## Sus scrofa DUSP3, Dual specificity protein phosphatase

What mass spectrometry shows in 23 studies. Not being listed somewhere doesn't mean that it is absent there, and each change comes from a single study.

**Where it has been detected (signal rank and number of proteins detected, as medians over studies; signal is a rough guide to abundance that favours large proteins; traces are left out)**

* skeletal muscle — #400 of 1900 (2 studies, 370 to 440)
* artery — #450 of 2100 (1 study)
* longissimus dorsi muscle — #770 of 5100 (1 study)
* left ventricle — #880 of 5000 (1 study)
* heart left ventricle — #620 of 2400 (2 studies, 610 to 620)
* right ventricle — #960 of 5000 (1 study)
* caudate nucleus — #980 of 5100 (1 study)
* fermented sausage (Sus scrofa with Lactococcus lactis) — #620 of 1900 (1 study)
* right atrium — #1000 of 5200 (1 study)
* heart — #540 of 1400 (1 study)
* left atrium — #1100 of 5200 (1 study)
* heart — #760 of 2400 (1 study)
* cerebral cortex — #1100 of 4600 (1 study)
* lung lower lobe — #1300 of 3200 (1 study)
* lung upper lobe — #1300 of 2900 (1 study)
* lung — #1600 of 4200 (2 studies, 1500 to 1700)
* stomach fundus — #1300 of 2400 (1 study)
* pancreas — #2300 of 6500 (2 studies, 2100 to 2400)
* lung — #2100 of 4600 (1 study)
* pituitary gland — #2600 of 6400 (1 study)
* liver — #2500 of 5600 (1 study)
* kidney — #2100 of 3300 (1 study)
* anterior pituitary cells — #3500 of 6400 (1 study)
* pancreatic ductal organoids — #4300 of 8300 (1 study)

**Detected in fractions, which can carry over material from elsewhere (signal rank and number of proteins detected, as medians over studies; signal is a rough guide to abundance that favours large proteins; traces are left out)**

* artery, decellularized extracellular matrix — #700 of 2400 (1 study)

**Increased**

* 240 days vs 60 days of age [backfat of Ningxiang barrow pigs]: 1.4x (n=3)
* 360 days vs 60 days of age [backfat of Ningxiang barrow pigs]: 1.4x (n=3)
* 6 months vs 0 months old, large-body Lijiang pigs [longissimus dorsi muscle of large-body Lijiang pigs]: 2.8x (n=3)
* 6 months vs 0 months old, small-body Lijiang pigs [longissimus dorsi muscle of small-body Lijiang pigs]: 2.6x (n=3)

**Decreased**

* Duchenne muscular dystrophy model (DMD exon 52 deletion) vs wild type [skeletal muscle (tibialis cranialis) of 3.5-month-old pigs]: 2.1x (n=3)